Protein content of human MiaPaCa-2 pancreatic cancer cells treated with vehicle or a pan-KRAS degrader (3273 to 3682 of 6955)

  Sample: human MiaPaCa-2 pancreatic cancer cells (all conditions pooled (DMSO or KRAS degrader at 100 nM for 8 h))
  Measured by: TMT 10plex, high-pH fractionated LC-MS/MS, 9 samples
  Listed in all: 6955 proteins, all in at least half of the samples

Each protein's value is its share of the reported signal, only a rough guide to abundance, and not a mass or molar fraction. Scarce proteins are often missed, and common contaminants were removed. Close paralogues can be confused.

symbol	description	amount (ppm)
CD63	CD63 antigen	68
TDRD3	Tudor domain-containing protein 3	68
MRPS6	Small ribosomal subunit protein bS6m	68
HDHD2	Haloacid dehalogenase-like hydrolase domain-containing protein 2	68
DHX32	Putative pre-mRNA-splicing factor ATP-dependent RNA helicase DHX32	68
FAM98A	Protein FAM98A	68
ACADS	Short-chain specific acyl-CoA dehydrogenase, mitochondrial	68
ANAPC5	Anaphase-promoting complex subunit 5	68
HMBS	Porphobilinogen deaminase	68
RIPK4	Receptor-interacting serine/threonine-protein kinase 4	68
ARIH2	E3 ubiquitin-protein ligase ARIH2	68
OTUD7B	OTU domain-containing protein 7B	68
VANGL1	Vang-like protein 1	68
NDUFS7	NADH dehydrogenase [ubiquinone] iron-sulfur protein 7, mitochondrial	68
STEEP1	STING ER exit protein	68
EIF2D	Eukaryotic translation initiation factor 2D	68
MSTO1	Protein misato homolog 1	68
RSBN1L	Lysine-specific demethylase RSBN1L	68
DEF6	Differentially expressed in FDCP 6 homolog	68
GAR1	H/ACA ribonucleoprotein complex subunit 1	68
LDLR	Low-density lipoprotein receptor	68
CNOT4	CCR4-NOT transcription complex subunit 4	68
CPNE7	Copine-7	67
JADE2	E3 ubiquitin-protein ligase Jade-2	67
ATP1B1	Sodium/potassium-transporting ATPase subunit beta-1	67
PIKFYVE	1-phosphatidylinositol 3-phosphate 5-kinase	67
WARS2	Tryptophan--tRNA ligase, mitochondrial	67
DTD1	D-aminoacyl-tRNA deacylase 1	67
ZNHIT6	Box C/D snoRNA protein 1	67
RNASEH2B	Ribonuclease H2 subunit B	67
TYSND1	Peroxisomal leader peptide-processing protease	67
PDLIM4	PDZ and LIM domain protein 4	67
RNF14	E3 ubiquitin-protein ligase RNF14	67
UQCR10	Cytochrome b-c1 complex subunit 9	67
RAB5A	Ras-related protein Rab-5A	67
TMTC3	Protein O-mannosyl-transferase TMTC3	67
SP1	Transcription factor Sp1	67
MBNL1	Muscleblind-like protein 1	67
TMLHE	Trimethyllysine dioxygenase, mitochondrial	67
DAB2IP	Disabled homolog 2-interacting protein	67
PPP4C	Serine/threonine-protein phosphatase 4 catalytic subunit	67
SOAT1	Sterol O-acyltransferase 1	67
BRD8	Bromodomain-containing protein 8	67
MRPS5	Small ribosomal subunit protein uS5m	67
TIMELESS	Protein timeless homolog	67
TMEM33	Transmembrane protein 33	67
FAHD1	Oxaloacetate tautomerase FAHD1, mitochondrial	67
CD151	CD151 antigen	67
KDM2A	Lysine-specific demethylase 2A	67
NDUFB11	NADH dehydrogenase [ubiquinone] 1 beta subcomplex subunit 11, mitochondrial	67
UBAP1	Ubiquitin-associated protein 1	67
TUT7	Terminal uridylyltransferase 7	66
TSEN34	tRNA-splicing endonuclease subunit Sen34	66
DYNC2H1	Cytoplasmic dynein 2 heavy chain 1	66
TP63	Tumor protein 63	66
C7orf25	UPF0415 protein C7orf25	66
ADD1	Alpha-adducin	66
CANT1	Soluble calcium-activated nucleotidase 1	66
PRNP	Major prion protein	66
MARCHF5	E3 ubiquitin-protein ligase MARCHF5	66
GTF3C2	General transcription factor 3C polypeptide 2	66
PPP1R8	Nuclear inhibitor of protein phosphatase 1	66
RAVER2	Ribonucleoprotein PTB-binding 2	66
SEPTIN8	Septin-8	66
MMAB	Corrinoid adenosyltransferase MMAB	66
UBE2V2	Ubiquitin-conjugating enzyme E2 variant 2	66
POLR1C	DNA-directed RNA polymerases I and III subunit RPAC1	66
SAPCD2	Suppressor APC domain-containing protein 2	66
RDH14	Retinol dehydrogenase 14	66
BROX	BRO1 domain-containing protein BROX	66
SCYL1	N-terminal kinase-like protein	66
EXOSC7	Exosome complex component RRP42	66
ADISSP	Adipose-secreted signaling protein	66
FAM120C	Constitutive coactivator of PPAR-gamma-like protein 2	66
ENOSF1	Mitochondrial enolase superfamily member 1	66
PTER	N-acetyltaurine hydrolase	66
SMARCB1	SWI/SNF-related matrix-associated actin-dependent regulator of chromatin subfamily B member 1	66
ZNF800	Zinc finger protein 800	66
RANBP10	Ran-binding protein 10	66
GSTT1	Glutathione S-transferase theta-1	66
PRXL2A	Peroxiredoxin-like 2A	66
PTDSS1	Phosphatidylserine synthase 1	66
NAA16	N-alpha-acetyltransferase 16, NatA auxiliary subunit	66
DHX33	ATP-dependent RNA helicase DHX33	66
PITHD1	PITH domain-containing protein 1	66
TRMT2A	tRNA (uracil-5-)-methyltransferase homolog A	66
TOMM22	Mitochondrial import receptor subunit TOM22 homolog	65
RRP15	RRP15-like protein	65
RALA	Ras-related protein Ral-A	65
SLC12A9	Solute carrier family 12 member 9	65
MIS18A	Protein Mis18-alpha	65
ATG5	Autophagy protein 5	65
CHLSN	Protein cholesin	65
GUF1	Translation factor GUF1, mitochondrial	65
MRPS34	Small ribosomal subunit protein mS34	65
MED14	Mediator of RNA polymerase II transcription subunit 14	65
DCUN1D5	DCN1-like protein 5	65
CCDC134	Coiled-coil domain-containing protein 134	65
DDI2	Protein DDI1 homolog 2	65
GPX8	Probable glutathione peroxidase 8	65
CDC42EP4	Cdc42 effector protein 4	65
MRPL48	Large ribosomal subunit protein mL48	65
PPP2R5E	Serine/threonine-protein phosphatase 2A 56 kDa regulatory subunit epsilon isoform	65
TPMT	Thiopurine S-methyltransferase	65
EIF2AK4	eIF-2-alpha kinase GCN2	65
NOP9	Nucleolar protein 9	65
GGA1	ADP-ribosylation factor-binding protein GGA1	65
RPRD1A	Regulation of nuclear pre-mRNA domain-containing protein 1A	65
TTC21B	Tetratricopeptide repeat protein 21B	65
MICOS13	MICOS complex subunit MIC13	65
DCP2	m7GpppN-mRNA hydrolase	65
CNOT6L	CCR4-NOT transcription complex subunit 6-like	65
UBAC2	Ubiquitin-associated domain-containing protein 2	65
SF3B6	Splicing factor 3B subunit 6	65
FOXRED1	FAD-dependent oxidoreductase domain-containing protein 1	65
APOBEC3F	DNA dC->dU-editing enzyme APOBEC-3F	65
MAD2L1	Mitotic spindle assembly checkpoint protein MAD2A	65
IFITM1/IFITM2/IFITM3	Interferon-induced transmembrane protein 1	65
INTS9	Integrator complex subunit 9	65
TRIM56	E3 ubiquitin-protein ligase TRIM56	65
TRIP4	Activating signal cointegrator 1	65
CD47	Leukocyte surface antigen CD47	65
CRIP2	Cysteine-rich protein 2	65
KIFAP3	Kinesin-associated protein 3	64
TMEM38B	Trimeric intracellular cation channel type B	64
FAM118B	Protein FAM118B	64
DCK	Deoxycytidine kinase	64
IRS1	Insulin receptor substrate 1	64
COPZ1	Coatomer subunit zeta-1	64
HAUS2	HAUS augmin-like complex subunit 2	64
SMN1	Survival motor neuron protein	64
KIF21A	Kinesin-like protein KIF21A	64
TRIO	Triple functional domain protein	64
DIP2A	Disco-interacting protein 2 homolog A	64
CYP20A1	Cytochrome P450 20A1	64
SMARCD1	SWI/SNF-related matrix-associated actin-dependent regulator of chromatin subfamily D member 1	64
MLH1	DNA mismatch repair protein Mlh1	64
ABHD16A	Phosphatidylserine lipase ABHD16A	64
BPNT2	Golgi-resident adenosine 3',5'-bisphosphate 3'-phosphatase	64
RAB11FIP1	Rab11 family-interacting protein 1	64
SMAP1	Stromal membrane-associated protein 1	64
STRN4	Striatin-4	64
SCAMP4	Secretory carrier-associated membrane protein 4	64
GCFC2	Intron Large complex component GCFC2	64
CTCF	Transcriptional repressor CTCF	64
SEC23B	Protein transport protein Sec23B	64
TAPBP	Tapasin	64
OTUD4	OTU domain-containing protein 4	64
GOLM1	Golgi membrane protein 1	64
CCNK	Cyclin-K	64
COL18A1	Collagen alpha-1(XVIII) chain	64
RIOK1	Serine/threonine-protein kinase RIO1	64
PHF2	Lysine-specific demethylase PHF2	64
UTP11	Probable U3 small nucleolar RNA-associated protein 11	64
UBR1	E3 ubiquitin-protein ligase UBR1	63
RPP30	Ribonuclease P protein subunit p30	63
COG2	Conserved oligomeric Golgi complex subunit 2	63
CNOT10	CCR4-NOT transcription complex subunit 10	63
POLR2J/POLR2J3/POLR2J2	DNA-directed RNA polymerase II subunit RPB11-a	63
ELOVL1	Very long chain fatty acid elongase 1	63
POLR1G	DNA-directed RNA polymerase I subunit RPA34	63
MYO5A	Unconventional myosin-Va	63
EPHB2	Ephrin type-B receptor 2	63
PON2	Serum paraoxonase/arylesterase 2	63
HACL1	2-hydroxyacyl-CoA lyase 1	63
CHAF1B	Chromatin assembly factor 1 subunit B	63
KHNYN	Protein KHNYN	63
SMAD5	Mothers against decapentaplegic homolog 5	63
PPP4R3B	Serine/threonine-protein phosphatase 4 regulatory subunit 3B	63
RANBP9	Ran-binding protein 9	63
EPHX2	Bifunctional epoxide hydrolase 2	63
SRBD1	S1 RNA-binding domain-containing protein 1	63
RRAGC	Ras-related GTP-binding protein C	63
STAT2	Signal transducer and activator of transcription 2	63
TACC2	Transforming acidic coiled-coil-containing protein 2	63
WDFY1	WD repeat and FYVE domain-containing protein 1	63
RAB22A	Ras-related protein Rab-22A	62
PPCS	Phosphopantothenate--cysteine ligase	62
FBXO38	F-box only protein 38	62
COL5A2	Collagen alpha-2(V) chain	62
OASL	2'-5'-oligoadenylate synthase-like protein	62
PEX1	Peroxisomal ATPase PEX1	62
ODR4	Protein odr-4 homolog	62
NCOA7	Nuclear receptor coactivator 7	62
HDAC4	Histone deacetylase 4	62
MICU1	Calcium uptake protein 1, mitochondrial	62
COPS7B	COP9 signalosome complex subunit 7b	62
SERPINF1	Pigment epithelium-derived factor	62
COX15	Heme A synthase COX15	62
GPAA1	GPI-anchor transamidase component GPAA1	62
NEDD4	E3 ubiquitin-protein ligase NEDD4	62
SPATA20	Spermatogenesis-associated protein 20	62
RMDN3	Regulator of microtubule dynamics protein 3	62
SLC30A9	Proton-coupled zinc antiporter SLC30A9, mitochondrial	62
FIBP	Acidic fibroblast growth factor intracellular-binding protein	62
MVK	Mevalonate kinase	62
CNPY3	Protein canopy homolog 3	62
CKS2	Cyclin-dependent kinases regulatory subunit 2	62
KRIT1	Krev interaction trapped protein 1	62
ZC3H7B	Zinc finger CCCH domain-containing protein 7B	62
DIABLO	Diablo IAP-binding mitochondrial protein	62
LRRC8E	Volume-regulated anion channel subunit LRRC8E	62
DENND4A	C-myc promoter-binding protein	61
LEMD2	LEM domain-containing protein 2	61
CTBP1	C-terminal-binding protein 1	61
AAMDC	Mth938 domain-containing protein	61
PTTG1IP	Pituitary tumor-transforming gene 1 protein-interacting protein	61
MRPL32	Large ribosomal subunit protein bL32m	61
RPA3	Replication protein A 14 kDa subunit	61
DDX59	Probable ATP-dependent RNA helicase DDX59	61
EHHADH	Peroxisomal bifunctional enzyme	61
ADGRG6	Adhesion G-protein coupled receptor G6	61
EXOSC1	Exosome complex component CSL4	61
SCFD2	Sec1 family domain-containing protein 2	61
PIR	Pirin	61
NUP42	Nucleoporin NUP42	61
HDAC6	Protein deacetylase HDAC6	61
EMC7	Endoplasmic reticulum membrane protein complex subunit 7	61
BRF1	Transcription factor IIIB 90 kDa subunit	61
PDSS2	All trans-polyprenyl-diphosphate synthase PDSS2	61
BSDC1	BSD domain-containing protein 1	61
MOSPD2	Motile sperm domain-containing protein 2	61
WDR55	WD repeat-containing protein 55	61
NDUFS4	NADH dehydrogenase [ubiquinone] iron-sulfur protein 4, mitochondrial	61
YJU2	Splicing factor YJU2	61
ATP6V0D1	V-type proton ATPase subunit d 1	61
IFT27	Intraflagellar transport protein 27 homolog	61
EXOSC3	Exosome complex component RRP40	61
THOC7	THO complex subunit 7	61
TCF25	Ribosome quality control complex subunit TCF25	61
WDR45B	WD repeat domain phosphoinositide-interacting protein 3	61
MTERF4	Transcription termination factor 4, mitochondrial	61
TRAFD1	TRAF-type zinc finger domain-containing protein 1	61
SLC7A5	Large neutral amino acids transporter small subunit 1	61
ABCD1	ATP-binding cassette sub-family D member 1	61
AP3S1	AP-3 complex subunit sigma-1	60
MAN1A2	Mannosyl-oligosaccharide 1,2-alpha-mannosidase IB	60
PCYOX1L	Prenylcysteine oxidase 1-like	60
SPRYD4	SPRY domain-containing protein 4	60
PACSIN3	Protein kinase C and casein kinase substrate in neurons protein 3	60
RSL24D1	Probable ribosome biogenesis protein RLP24	60
SHOC2	Leucine-rich repeat protein SHOC-2	60
STK26	Serine/threonine-protein kinase 26	60
IAH1	Isoamyl acetate-hydrolyzing esterase 1 homolog	60
ALG2	Alpha-1,3/1,6-mannosyltransferase ALG2	60
EDEM3	ER degradation-enhancing alpha-mannosidase-like protein 3	60
PHF5A	PHD finger-like domain-containing protein 5A	60
CDK4	Cyclin-dependent kinase 4	60
SLC35B2	Adenosine 3'-phospho 5'-phosphosulfate transporter 1	60
LSM6	U6 snRNA-associated Sm-like protein LSm6	60
REEP6	Receptor expression-enhancing protein 6	60
FANCD2	Fanconi anemia group D2 protein	60
LAMP2	Lysosome-associated membrane glycoprotein 2	60
LLPH	Protein LLP homolog	60
ATP5MF	ATP synthase F(0) complex subunit f, mitochondrial	60
ALKBH5	RNA demethylase ALKBH5	60
C11orf98	Uncharacterized protein C11orf98	60
CEP170B	Centrosomal protein of 170 kDa protein B	60
SLC39A14	Metal cation symporter ZIP14	60
IRF3	Interferon regulatory factor 3	60
HACD2	Very-long-chain (3R)-3-hydroxyacyl-CoA dehydratase 2	60
ANP32E	Acidic leucine-rich nuclear phosphoprotein 32 family member E	59
BOLA2	BolA-like protein 2	59
POLR2I	DNA-directed RNA polymerase II subunit RPB9	59
GNB1L	Guanine nucleotide-binding protein subunit beta-like protein 1	59
MFF	Mitochondrial fission factor	59
FLYWCH2	FLYWCH family member 2	59
ARL1	ADP-ribosylation factor-like protein 1	59
SOS1	Son of sevenless homolog 1	59
DOP1B	Protein DOP1B	59
ARMCX3	Armadillo repeat-containing X-linked protein 3	59
RPE	Ribulose-phosphate 3-epimerase	59
PIGS	GPI-anchor transamidase component PIGS	59
PTPMT1	Phosphatidylglycerophosphatase and protein-tyrosine phosphatase 1	59
HSPA13	Heat shock 70 kDa protein 13	59
PHKA2	Phosphorylase b kinase regulatory subunit alpha, liver isoform	59
HSP90AA4P	Putative heat shock protein HSP 90-alpha A4	59
SMYD5	Protein-lysine N-trimethyltransferase SMYD5	59
ATP6V0A1	V-type proton ATPase 116 kDa subunit a 1	59
ERI1	3'-5' exoribonuclease 1	59
CFAP20	Cilia- and flagella-associated protein 20	59
MPG	DNA-3-methyladenine glycosylase	59
BCORL1	BCL-6 corepressor-like protein 1	59
IFI35	Interferon-induced 35 kDa protein	59
VRK2	Serine/threonine-protein kinase VRK2	59
USP40	Ubiquitin carboxyl-terminal hydrolase 40	59
LRSAM1	E3 ubiquitin-protein ligase LRSAM1	59
TPP1	Tripeptidyl-peptidase 1	59
PNISR	Arginine/serine-rich protein PNISR	59
STX12	Syntaxin-12	59
CORO1A	Coronin-1A	58
PLBD2	Putative phospholipase B-like 2	58
SMYD3	Histone-lysine N-methyltransferase SMYD3	58
TARBP1	tRNA (guanosine(18)-2'-O)-methyltransferase TARBP1	58
FAM91A1	Protein FAM91A1	58
TMEM126A	Transmembrane protein 126A	58
HPS3	BLOC-2 complex member HPS3	58
PLD2	Phospholipase D2	58
SDE2	Splicing regulator SDE2	58
MLLT1	Protein ENL	58
AP1S1	AP-1 complex subunit sigma-1A	58
ACTR8	Actin-related protein 8	58
OARD1	ADP-ribose glycohydrolase OARD1	58
ORC6	Origin recognition complex subunit 6	58
EXOSC6	Exosome complex component MTR3	58
RMND1	Required for meiotic nuclear division protein 1 homolog	58
CCDC22	Coiled-coil domain-containing protein 22	58
MPHOSPH8	M-phase phosphoprotein 8	58
COX5B	Cytochrome c oxidase subunit 5B, mitochondrial	58
DUS2	tRNA-dihydrouridine(20) synthase [NAD(P)+]-like	58
DHX35	Probable ATP-dependent RNA helicase DHX35	58
SUV39H1	Histone-lysine N-methyltransferase SUV39H1	58
ZNG1B/ZNG1A/ZNG1C/…	Zinc-regulated GTPase metalloprotein activator 1B	58
IPO13	Importin-13	58
SZRD1	SUZ RNA-binding domain-containing	58
DDX49	Probable ATP-dependent RNA helicase DDX49	58
MAIP1	m-AAA protease-interacting protein 1, mitochondrial	58
DYNLT1	Dynein light chain Tctex-type 1	58
NDUFS6	NADH dehydrogenase [ubiquinone] iron-sulfur protein 6, mitochondrial	58
MESD	LRP chaperone MESD	57
EZH2	Histone-lysine N-methyltransferase EZH2	57
MRPL16	Large ribosomal subunit protein uL16m	57
PIH1D1	PIH1 domain-containing protein 1	57
MINPP1	Multiple inositol polyphosphate phosphatase 1	57
NDUFA7	NADH dehydrogenase [ubiquinone] 1 alpha subcomplex subunit 7	57
RELA	Transcription factor p65	57
AGFG2	Arf-GAP domain and FG repeat-containing protein 2	57
HAUS1	HAUS augmin-like complex subunit 1	57
APOOL	MICOS complex subunit MIC27	57
LNPK	Endoplasmic reticulum junction formation protein lunapark	57
UNG	Uracil-DNA glycosylase	57
NUB1	NEDD8 ultimate buster 1	57
PPP2R1B	Serine/threonine-protein phosphatase 2A 65 kDa regulatory subunit A beta isoform	57
MRPL40	Large ribosomal subunit protein mL40	57
LRRC8D	Volume-regulated anion channel subunit LRRC8D	57
ATP5F1E/ATP5F1EP2	ATP synthase F(1) complex subunit epsilon, mitochondrial	57
PPOX	Protoporphyrinogen oxidase	57
CDYL	Chromodomain Y-like protein	57
NOVA2	RNA-binding protein Nova-2	57
ASF1B	Histone chaperone ASF1B	57
GGT1/GGT3P/GGT2P	Glutathione hydrolase 1 proenzyme	57
S100A16	Protein S100-A16	57
CNOT7	CCR4-NOT transcription complex subunit 7	57
CFAP36	Cilia- and flagella-associated protein 36	57
MRPL28	Large ribosomal subunit protein bL28m	57
STX18	Syntaxin-18	57
PLS1	Plastin-1	57
GPATCH1	G patch domain-containing protein 1	57
MPZL1	Myelin protein zero-like protein 1	57
DDRGK1	DDRGK domain-containing protein 1	57
TRIM4	E3 ubiquitin-protein ligase TRIM4	57
RBFOX2	RNA binding protein fox-1 homolog 2	57
GHDC	GH3 domain-containing protein	57
HAUS4	HAUS augmin-like complex subunit 4	56
STX16	Syntaxin-16	56
CCDC117	Coiled-coil domain-containing protein 117	56
JMJD1C	Probable JmjC domain-containing histone demethylation protein 2C	56
ZNF143	Zinc finger protein 143	56
NNT	NAD(P) transhydrogenase, mitochondrial	56
POLR2C	DNA-directed RNA polymerase II subunit RPB3	56
MTX2	Metaxin-2	56
WDR77	Methylosome protein WDR77	56
MRPL18	Large ribosomal subunit protein uL18m	56
ZMYM1	Zinc finger MYM-type protein 1	56
DENND1A	DENN domain-containing protein 1A	56
CTSL	Procathepsin L	56
SNX30	Sorting nexin-30	56
TTC19	Tetratricopeptide repeat protein 19, mitochondrial	56
TNFAIP2	Tumor necrosis factor alpha-induced protein 2	56
RSBN1	Lysine-specific demethylase 9	56
PHYKPL	5-phosphohydroxy-L-lysine phospho-lyase	56
VPS36	Vacuolar protein-sorting-associated protein 36	56
EMSY	BRCA2-interacting transcriptional repressor EMSY	56
TBC1D23	TBC1 domain family member 23	56
DNAJC19	Mitochondrial import inner membrane translocase subunit TIM14	56
TRADD	Tumor necrosis factor receptor type 1-associated DEATH domain protein	56
GTPBP10	GTP-binding protein 10	56
VPS16	Vacuolar protein sorting-associated protein 16 homolog	56
CTTNBP2NL	CTTNBP2 N-terminal-like protein	56
TIMMDC1	Complex I assembly factor TIMMDC1, mitochondrial	56
ATP6AP1	V-type proton ATPase subunit S1	56
MBLAC2	Acyl-coenzyme A thioesterase MBLAC2	56
STAG1	Cohesin subunit SA-1	56
ALMS1	Centrosome-associated protein ALMS1	56
RPUSD2	Pseudouridylate synthase RPUSD2	56
NPM3	Nucleoplasmin-3	56
DPH5	Diphthine methyl ester synthase	56
ANKZF1	tRNA endonuclease ANKZF1	56
KANK2	KN motif and ankyrin repeat domain-containing protein 2	56
TADA1	Transcriptional adapter 1	56
TAB1	TGF-beta-activated kinase 1 and MAP3K7-binding protein 1	56
ENY2	Transcription and mRNA export factor ENY2	56
RNF25	E3 ubiquitin-protein ligase RNF25	56
CHAC2	Glutathione-specific gamma-glutamylcyclotransferase 2	55
THAP12	52 kDa repressor of the inhibitor of the protein kinase	55
CLK1	Dual specificity protein kinase CLK1	55
NDUFB5	NADH dehydrogenase [ubiquinone] 1 beta subcomplex subunit 5, mitochondrial	55
CENPN	Centromere protein N	55
GOLIM4	Golgi integral membrane protein 4	55
HLA-C	HLA class I histocompatibility antigen, C alpha chain	55
DNAJB12	DnaJ homolog subfamily B member 12	55
POLR3B	DNA-directed RNA polymerase III subunit RPC2	55
ZNF512	Zinc finger protein 512	55
ZNF687	Zinc finger protein 687	55
AP3M2	AP-3 complex subunit mu-2	55
SH3GLB1	Endophilin-B1	55
SDSL	Serine dehydratase-like	55
PRCC	Proline-rich protein PRCC	55
MACROH2A2	Core histone macro-H2A.2	55
TSPYL1	Testis-specific Y-encoded-like protein 1	55